Title: Saccharomyces cerevisiae TFB1 – General transcription and DNA repair factor IIH subunit TFB1

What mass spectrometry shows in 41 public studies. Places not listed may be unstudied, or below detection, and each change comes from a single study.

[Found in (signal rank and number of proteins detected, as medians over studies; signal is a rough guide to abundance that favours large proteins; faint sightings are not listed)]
• cultured cells [no. 1900 of 3800 (34 studies, middle half 1400 to 2300)]

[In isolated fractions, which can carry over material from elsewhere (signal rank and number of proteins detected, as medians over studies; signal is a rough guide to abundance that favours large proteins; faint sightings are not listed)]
• cultured cells, chromatin [no. 560 of 4300 (2 studies, 320 to 810)]
• cultured cells, nucleus [no. 900 of 3400 (1 study)]

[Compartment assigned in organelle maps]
• nucleus [yeast cells]

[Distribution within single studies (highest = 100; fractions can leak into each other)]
• fractions of cultured cells: 78,000 g pellet 100, 24,000 g pellet 89, 6,000 g pellet 66, 12,000 g pellet 66, down to cytosol 28

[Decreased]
• chromatin fraction of alpha-factor G1-arrested Saccharomyces cerevisiae cells | Zeocin vs untreated, in wild-type cells | 2.9× (n=3)
• Saccharomyces cerevisiae cells grown on synthetic minimal glucose medium for 24 h | PMR1 deletion vs wild type | 1.6× (n=3)
• Saccharomyces cerevisiae W303-derived yeast cells | atg13 pho81 double deletion vs wild type, both under phosphate starvation | 1.6× (n=3)

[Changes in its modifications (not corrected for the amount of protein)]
• T143 phosphorylation (P32776): Saccharomyces cerevisiae cells grown in synthetic dextrose complete medium | rapamycin for 1 h vs untreated, in npr1 deletion cells | 1.8× higher (n=3)
• T143 phosphorylation (P32776): Saccharomyces cerevisiae wild-type cells grown in synthetic dextrose complete medium | nitrogen starvation vs exponential growth, wild type | 1.7× higher (n=6)